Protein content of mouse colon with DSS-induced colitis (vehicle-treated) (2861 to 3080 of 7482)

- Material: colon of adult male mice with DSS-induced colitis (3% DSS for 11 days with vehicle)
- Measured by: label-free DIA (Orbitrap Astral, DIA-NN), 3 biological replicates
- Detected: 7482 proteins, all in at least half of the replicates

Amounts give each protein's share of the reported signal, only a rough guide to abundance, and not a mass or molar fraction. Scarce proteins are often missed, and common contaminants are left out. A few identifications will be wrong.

2861. Thumpd1 THUMP domain-containing protein 1 [Q99J36] — 34 ppm
2862. Ccar1 Cell division cycle and apoptosis regulator protein 1 [Q8CH18] — 34 ppm
2863. Mmp3 Stromelysin-1 [P28862] — 34 ppm
2864. Cwc27 Spliceosome-associated protein CWC27 homolog [Q3TKY6] — 34 ppm
2865. Igkv4-57-1 Immunoglobulin kappa variable 4-57-1 [A0A075B5M4] — 34 ppm
2866. Tor1aip2 Torsin-1A-interacting protein 2 [Q8BYU6] — 34 ppm
2867. Sorl1 Sortilin-related receptor [O88307] — 34 ppm
2868. Sparc SPARC [P07214] — 34 ppm
2869. C1galt1c1 C1GALT1-specific chaperone 1 [Q9JMG2] — 34 ppm
2870. Vps25 Vacuolar protein-sorting-associated protein 25 [Q9CQ80] — 34 ppm
2871. Coasy Bifunctional coenzyme A synthase [Q9DBL7] — 34 ppm
2872. Mrps23 Small ribosomal subunit protein mS23 [Q8VE22] — 34 ppm
2873. Apoc4 Apolipoprotein C-IV [Q61268] — 34 ppm
2874. Ufl1 E3 UFM1-protein ligase 1 [Q8CCJ3] — 34 ppm
2875. Appl2 DCC-interacting protein 13-beta [Q8K3G9] — 34 ppm
2876. Abhd11 sn-1-specific diacylglycerol lipase ABHD11 [Q8K4F5] — 34 ppm
2877. Bysl Bystin [O54825] — 34 ppm
2878. Tns3 Tensin-3 [Q5SSZ5] — 34 ppm
2879. Dnajb4 DnaJ homolog subfamily B member 4 [Q9D832] — 34 ppm
2880. Hmgn2 Non-histone chromosomal protein HMG-17 [P09602] — 34 ppm
2881. Hdgfl3 Hepatoma-derived growth factor-related protein 3 [Q9JMG7] — 34 ppm
2882. Selenom Selenoprotein M [Q8VHC3] — 34 ppm
2883. Hao2 2-Hydroxyacid oxidase 2 [Q9NYQ2] — 34 ppm
2884. Ccdc90b Coiled-coil domain-containing protein 90B, mitochondrial [Q8C3X2] — 34 ppm
2885. Nit2 Omega-amidase NIT2 [Q9JHW2] — 34 ppm
2886. Rheb GTP-binding protein Rheb [Q921J2] — 34 ppm
2887. Bst1 ADP-ribosyl cyclase/cyclic ADP-ribose hydrolase [A0A0R4J190] — 34 ppm
2888. Emc10 ER membrane protein complex subunit 10 [Q3TAS6] — 34 ppm
2889. Serhl Serine hydrolase-like protein [Q9EPB5] — 34 ppm
2890. Herc4 Probable E3 ubiquitin-protein ligase HERC4 [Q6PAV2] — 34 ppm
2891. Fam177a1 Protein FAM177A1 [Q8BR63] — 34 ppm
2892. Pold1 DNA polymerase delta catalytic subunit [P52431] — 33 ppm
2893. Akap10 A-kinase anchor protein 10, mitochondrial [O88845] — 33 ppm
2894. Eno3 Beta-enolase [P21550] — 33 ppm
2895. Tmem9b Transmembrane protein 9B [Q9JJR8] — 33 ppm
2896. Rep15 Rab15 effector protein [Q9D7T1] — 33 ppm
2897. Fmnl1 Formin-like protein 1 [Q9JL26] — 33 ppm
2898. Fhl2 Four and a half LIM domains protein 2 [O70433] — 33 ppm
2899. Cpd Carboxypeptidase D [O89001] — 33 ppm
2900. Cul5 Cullin-5 [Q9D5V5] — 33 ppm
2901. Cstf2 Cleavage stimulation factor subunit 2 [Q8BIQ5] — 33 ppm
2902. Prkaca cAMP-dependent protein kinase catalytic subunit alpha [P05132] — 33 ppm
2903. Pak1 Serine/threonine-protein kinase PAK 1 [O88643] — 33 ppm
2904. Dhfr Dihydrofolate reductase [P00375] — 33 ppm
2905. Esrp1 Epithelial splicing regulatory protein 1 [Q3US41] — 33 ppm
2906. B4gat1 Beta-1,4-glucuronyltransferase 1 [Q8BWP8] — 33 ppm
2907. Cpn2 Carboxypeptidase N subunit 2 [Q9DBB9] — 33 ppm
2908. Aqp1 Aquaporin-1 [Q02013] — 33 ppm
2909. Akap12 A-kinase anchor protein 12 [Q9WTQ5] — 33 ppm
2910. Lipa Lysosomal acid lipase/cholesteryl ester hydrolase [Q9Z0M5] — 33 ppm
2911. Snx18 Sorting nexin [Q8C788] — 33 ppm
2912. Selenot Thioredoxin reductase-like selenoprotein T [P62342] — 33 ppm
2913. Plcd1 Phosphoinositide phospholipase C [G5DDB7] — 33 ppm
2914. Hk3 Hexokinase-3 [Q3TRM8] — 33 ppm
2915. Hdhd2 Haloacid dehalogenase-like hydrolase domain-containing protein 2 [Q3UGR5] — 33 ppm
2916. Arl6ip1 ADP-ribosylation factor-like protein 6-interacting protein 1 [Q9JKW0] — 33 ppm
2917. Ndufaf1 Complex I intermediate-associated protein 30, mitochondrial [Q9CWX2] — 33 ppm
2918. Rpia Ribose-5-phosphate isomerase [P47968] — 33 ppm
2919. Adgre5 Adhesion G protein-coupled receptor E5 [Q9Z0M6] — 33 ppm
2920. Mrpl44 Large ribosomal subunit protein mL44 [Q9CY73] — 33 ppm
2921. Cant1 Soluble calcium-activated nucleotidase 1 [Q8VCF1] — 33 ppm
2922. Cst3 Cystatin-C [P21460] — 33 ppm
2923. Usp9x Ubiquitin carboxyl-terminal hydrolase 9X [P70398] — 33 ppm
2924. Emc2 ER membrane protein complex subunit 2 [Q9CRD2] — 33 ppm
2925. Exd2 Exonuclease 3'-5' domain-containing protein 2 [Q8VEG4] — 33 ppm
2926. Pld4 5'-3' exonuclease PLD4 [Q8BG07] — 33 ppm
2927. Spag9 C-Jun-amino-terminal kinase-interacting protein 4 [Q58A65] — 33 ppm
2928. Rpa3 Replication protein A 14 kDa subunit [Q9CQ71] — 33 ppm
2929. Tnfaip8 Tumor necrosis factor alpha-induced protein 8 [Q921Z5] — 33 ppm
2930. Gm56451 Predicted gene, 56451 [A0A338P6I9] — 33 ppm
2931. Mrps35 Small ribosomal subunit protein mS35 [Q8BJZ4] — 33 ppm
2932. Ap3d1 AP-3 complex subunit delta-1 [O54774] — 33 ppm
2933. Slc12a7 Solute carrier family 12 member 7 [Q9WVL3] — 33 ppm
2934. Acss2 Acetyl-coenzyme A synthetase, cytoplasmic [Q9QXG4] — 32 ppm
2935. Fabp6 Gastrotropin [P51162] — 32 ppm
2936. Mrpl50 Large ribosomal subunit protein mL50 [Q8VDT9] — 32 ppm
2937. Sacs Sacsin [Q9JLC8] — 32 ppm
2938. Btbd2 BTB (POZ) domain containing 2 [E9PY28] — 32 ppm
2939. Mcts1 Malignant T-cell-amplified sequence 1 [Q9DB27] — 32 ppm
2940. Ublcp1 Ubiquitin-like domain-containing CTD phosphatase 1 [Q8BGR9] — 32 ppm
2941. Tac1 Protachykinin-1 [P41539] — 32 ppm
2942. Fhod1 FH1/FH2 domain-containing protein 1 [Q6P9Q4] — 32 ppm
2943. Mta1 Metastasis-associated protein MTA1 [Q8K4B0] — 32 ppm
2944. Tmem11 Transmembrane protein 11, mitochondrial [Q8BK08] — 32 ppm
2945. Stk4 Serine/threonine-protein kinase 4 [Q9JI11] — 32 ppm
2946. Clpx ATP-dependent clpX-like chaperone, mitochondrial [Q9JHS4] — 32 ppm
2947. Hectd1 E3 ubiquitin-protein ligase [F8WIE5] — 32 ppm
2948. Lmf2 Lipase maturation factor 2 [Q8C3X8] — 32 ppm
2949. Rab11a Ras-related protein Rab-11A [P62492] — 32 ppm
2950. Abcf2 ATP-binding cassette sub-family F member 2 [Q99LE6] — 32 ppm
2951. Golt1b Vesicle transport protein GOT1B [Q9CR60] — 32 ppm
2952. Hsd3b3 3 beta-hydroxysteroid dehydrogenase/Delta 5-->4-isomerase type 3 [P26150] — 32 ppm
2953. Nceh1 Neutral cholesterol ester hydrolase 1 [Q8BLF1] — 32 ppm
2954. Inpp4a phosphatidylinositol-3,4-bisphosphate 4-phosphatase [D3YUL8] — 32 ppm
2955. Mrpl47 Large ribosomal subunit protein uL29m [Q8K2Y7] — 32 ppm
2956. Pcp4l1 Purkinje cell protein 4-like protein 1 [Q6W8Q3] — 32 ppm
2957. Cpq Carboxypeptidase Q [Q9WVJ3] — 32 ppm
2958. Nde1 Nuclear distribution protein nudE homolog 1 [Q9CZA6] — 32 ppm
2959. Slc6a14 Sodium- and chloride-dependent neutral and basic amino acid transporter B(0+) [Q9JMA9] — 32 ppm
2960. Preb Guanine nucleotide-exchange factor SEC12 [Q9WUQ2] — 32 ppm
2961. Irak4 Interleukin-1 receptor-associated kinase 4 [Q8R4K2] — 32 ppm
2962. Pcnp PEST proteolytic signal-containing nuclear protein [Q6P8I4] — 32 ppm
2963. Fndc3a Fibronectin type-III domain-containing protein 3A [Q8BX90] — 32 ppm
2964. Aup1 Lipid droplet-regulating VLDL assembly factor AUP1 [P70295] — 32 ppm
2965. Dnajc7 DnaJ homolog subfamily C member 7 [Q9QYI3] — 32 ppm
2966. Surf6 Surfeit locus protein 6 [P70279] — 32 ppm
2967. Efemp1 EGF-containing fibulin-like extracellular matrix protein 1 [Q8BPB5] — 32 ppm
2968. Acadsb Short/branched chain specific acyl-CoA dehydrogenase, mitochondrial [Q9DBL1] — 32 ppm
2969. Ncln BOS complex subunit NCLN [Q8VCM8] — 32 ppm
2970. Supt4h1a/Supt4h1b Transcription elongation factor SPT4-A [P63271] — 32 ppm
2971. Acap2 Arf-GAP with coiled-coil, ANK repeat and PH domain-containing protein 2 [Q6ZQK5] — 32 ppm
2972. Slc16a3 Monocarboxylate transporter 4 [P57787] — 32 ppm
2973. Wwp2 NEDD4-like E3 ubiquitin-protein ligase WWP2 [Q9DBH0] — 32 ppm
2974. Pik3r1 Phosphatidylinositol 3-kinase regulatory subunit alpha [P26450] — 32 ppm
2975. Nfxl1 Nuclear transcription factor, X-box binding-like 1 [E9Q8I7] — 32 ppm
2976. Atp6v0a2 V-type proton ATPase 116 kDa subunit a 2 [P15920] — 32 ppm
2977. Ttc1 Tetratricopeptide repeat protein 1 [Q91Z38] — 32 ppm
2978. Fscn1 Fascin [Q61553] — 32 ppm
2979. Mrpl58 Large ribosomal subunit protein mL62 [Q8R035] — 31 ppm
2980. Urgcp Up-regulator of cell proliferation [Q5NCI0] — 31 ppm
2981. Guk1 guanylate kinase [E9Q7K1] — 31 ppm
2982. Ptgs1 Prostaglandin G/H synthase 1 [P22437] — 31 ppm
2983. Mab21l2 Protein mab-21-like 2 [Q8BPP1] — 31 ppm
2984. Rnf40 E3 ubiquitin-protein ligase BRE1B [Q3U319] — 31 ppm
2985. Prcp Lysosomal Pro-X carboxypeptidase [Q7TMR0] — 31 ppm
2986. Praf2 PRA1 family protein 2 [Q9JIG8] — 31 ppm
2987. Cstf3 Cleavage stimulation factor subunit 3 [Q99LI7] — 31 ppm
2988. Lrrc25 Leucine-rich repeat-containing protein 25 [Q8K1T1] — 31 ppm
2989. Jpt1 Jupiter microtubule associated homolog 1 [P97825] — 31 ppm
2990. Acot11 Acyl-coenzyme A thioesterase 11 [Q8VHQ9] — 31 ppm
2991. RtcA RNA 3'-terminal phosphate cyclase [Q9D7H3] — 31 ppm
2992. Ncoa5 Nuclear receptor coactivator 5 [Q91W39] — 31 ppm
2993. Dmap1 DNA methyltransferase 1-associated protein 1 [Q9JI44] — 31 ppm
2994. Ube2l6 Ubiquitin/ISG15-conjugating enzyme E2 L6 [Q9QZU9] — 31 ppm
2995. Cbr2 Carbonyl reductase [NADPH] 2 [P08074] — 31 ppm
2996. Rpa2 Replication protein A 32 kDa subunit [Q62193] — 31 ppm
2997. Ate1 Arginyl-tRNA--protein transferase 1 [Q9Z2A5] — 31 ppm
2998. Rwdd1 RWD domain-containing protein 1 [Q9CQK7] — 31 ppm
2999. Thoc1 THO complex subunit 1 [Q8R3N6] — 31 ppm
3000. Elp1 Elongator complex protein 1 [Q7TT37] — 31 ppm
3001. Nt5c3b 7-methylguanosine phosphate-specific 5'-nucleotidase [Q3UFY7] — 31 ppm
3002. Yipf4 Protein YIPF4 [Q8C407] — 31 ppm
3003. Igkv13-84 Immunoglobulin kappa chain variable 13-84 [A0A140T8N3] — 31 ppm
3004. Ogfod3 2-oxoglutarate and iron-dependent oxygenase domain-containing protein 3 [Q9D136] — 31 ppm
3005. Tmem205 Transmembrane protein 205 [Q91XE8] — 31 ppm
3006. Ehd3 EH domain-containing protein 3 [Q9QXY6] — 31 ppm
3007. Ncbp1 Nuclear cap-binding protein subunit 1 [Q3UYV9] — 31 ppm
3008. Prorsd1 Prolyl-tRNA synthetase associated domain-containing protein 1 [Q9D820] — 31 ppm
3009. Cers6 Ceramide synthase 6 [Q8C172] — 31 ppm
3010. Pole3 DNA polymerase epsilon subunit 3 [Q9JKP7] — 31 ppm
3011. Mrps34 Small ribosomal subunit protein mS34 [Q9JIK9] — 31 ppm
3012. Cds2 Phosphatidate cytidylyltransferase 2 [Q99L43] — 31 ppm
3013. Snrpf Small nuclear ribonucleoprotein F [P62307] — 31 ppm
3014. Satb2 DNA-binding protein SATB2 [Q8VI24] — 31 ppm
3015. Samd9l Sterile alpha motif domain-containing protein 9-like [Q69Z37] — 31 ppm
3016. Ube2g2 Ubiquitin-conjugating enzyme E2 G2 [P60605] — 31 ppm
3017. Tmprss4 Transmembrane protease serine 4 [Q8VCA5] — 31 ppm
3018. Tep1 Telomerase protein component 1 [P97499] — 31 ppm
3019. Pdzd11 PDZ domain-containing protein 11 [Q9CZG9] — 31 ppm
3020. Tjp3 Tight junction protein 3 [Q921G9] — 31 ppm
3021. Snx7 Sorting nexin 7 [F8WI30] — 31 ppm
3022. Fcho2 F-BAR domain only protein 2 [Q3UQN2] — 31 ppm
3023. Alg2 Alpha-1,3/1,6-mannosyltransferase ALG2 [Q9DBE8] — 31 ppm
3024. Lgmn Legumain [O89017] — 31 ppm
3025. Rbm14 RNA-binding protein 14 [Q8C2Q3] — 31 ppm
3026. Ankrd13a Ankyrin repeat domain-containing protein 13A [Q80UP5] — 31 ppm
3027. Tbxas1 Thromboxane-A synthase [P36423] — 31 ppm
3028. Nhp2 H/ACA ribonucleoprotein complex subunit 2 [Q9CRB2] — 31 ppm
3029. Trim31 E3 ubiquitin-protein ligase TRIM31 [Q8R0K2] — 31 ppm
3030. Tomm40 Mitochondrial import receptor subunit TOM40 homolog [Q9QYA2] — 31 ppm
3031. Bola3 BolA-like protein 3 [Q8CEI1] — 31 ppm
3032. Styk1 Tyrosine-protein kinase STYK1 [Q6J9G1] — 31 ppm
3033. Ap1g2 AP-1 complex subunit gamma-like 2 [O88512] — 30 ppm
3034. Usp19 ubiquitinyl hydrolase 1 [A0A0A6YWX1] — 30 ppm
3035. Q8WUR0 Protein C19orf12 homolog — 30 ppm
3036. Chl1 Neural cell adhesion molecule L1-like protein [P70232] — 30 ppm
3037. Tollip Toll-interacting protein [Q9QZ06] — 30 ppm
3038. Dnajc13 DnaJ heat shock protein family (Hsp40) member C13 [G3X922] — 30 ppm
3039. Fech Ferrochelatase, mitochondrial [P22315] — 30 ppm
3040. Strip1 Striatin-interacting protein 1 [Q8C079] — 30 ppm
3041. Mindy1 Ubiquitin carboxyl-terminal hydrolase MINDY-1 [Q76LS9] — 30 ppm
3042. H2-Q6 Class Ib MHC antigen Qa-2 [P79568] — 30 ppm
3043. Galnt4 Polypeptide N-acetylgalactosaminyltransferase 4 [O08832] — 30 ppm
3044. Man1a2 Mannosyl-oligosaccharide 1,2-alpha-mannosidase IB [P39098] — 30 ppm
3045. Mre11 Double-strand break repair protein MRE11 [Q61216] — 30 ppm
3046. Vac14 Protein VAC14 homolog [Q80WQ2] — 30 ppm
3047. Eef2k Eukaryotic elongation factor 2 kinase [O08796] — 30 ppm
3048. Wnk1 Serine/threonine-protein kinase WNK1 [P83741] — 30 ppm
3049. Pnn Pinin [O35691] — 30 ppm
3050. Trappc8 Trafficking protein particle complex 8 [A0A286YCX6] — 30 ppm
3051. Igkv4-55 Immunoglobulin kappa variable 4-55 [A0A0B4J1I9] — 30 ppm
3052. Atxn2l Ataxin 2-like [A0A0U1RPL0] — 30 ppm
3053. Gak Cyclin-G-associated kinase [Q99KY4] — 30 ppm
3054. Hgsnat Heparan-alpha-glucosaminide N-acetyltransferase [Q3UDW8] — 30 ppm
3055. Hsd17b2 Estradiol 17-beta-dehydrogenase 2 [P51658] — 30 ppm
3056. Dnaja3 DnaJ homolog subfamily A member 3, mitochondrial [Q99M87] — 30 ppm
3057. Kdm3b Lysine-specific demethylase 3B [Q6ZPY7] — 30 ppm
3058. Akt1s1 Proline-rich AKT1 substrate 1 [Q9D1F4] — 30 ppm
3059. Cyp4f3 Cytochrome P450 4F3 [Q99N16] — 30 ppm
3060. Col3a1 Collagen alpha-1(III) chain [P08121] — 30 ppm
3061. Cyb5r1 NADH-cytochrome b5 reductase 1 [Q9DB73] — 30 ppm
3062. Gatm Glycine amidinotransferase, mitochondrial [Q9D964] — 30 ppm
3063. Pld3 5'-3' exonuclease PLD3 [O35405] — 30 ppm
3064. Ighg1 Ig gamma-1 chain C region secreted form [P01868] — 30 ppm
3065. Stam2 Signal transducing adapter molecule 2 [O88811] — 30 ppm
3066. Galnt2 Polypeptide N-acetylgalactosaminyltransferase 2 [Q6PB93] — 30 ppm
3067. Sptlc2 Serine palmitoyltransferase 2 [P97363] — 30 ppm
3068. Nup155 Nuclear pore complex protein Nup155 [Q99P88] — 30 ppm
3069. Prpf31 U4/U6 small nuclear ribonucleoprotein Prp31 [Q8CCF0] — 30 ppm
3070. Cdkn1b Cyclin-dependent kinase inhibitor 1B [P46414] — 30 ppm
3071. Slc35a4 Solute carrier family 35, member A4 [A0A087WQH8] — 30 ppm
3072. Mrps22 Small ribosomal subunit protein mS22 [Q9CXW2] — 30 ppm
3073. Smarca4 SWI/SNF-related matrix-associated actin-dependent regulator of chromatin subfamily A member 4 [Q3TKT4] — 30 ppm
3074. Clptm1 Putative lipid scramblase CLPTM1 [Q8VBZ3] — 30 ppm
3075. Slc35a1 CMP-sialic acid transporter [Q61420] — 30 ppm
3076. Rpp30 Ribonuclease P protein subunit p30 [O88796] — 30 ppm
3077. Kpna4 Importin subunit alpha-3 [O35343] — 30 ppm
3078. Xpot Exportin-T [Q9CRT8] — 30 ppm
3079. Padi4 Protein-arginine deiminase type-4 [Q9Z183] — 30 ppm
3080. Spint2 Kunitz-type protease inhibitor 2 [Q9WU03] — 30 ppm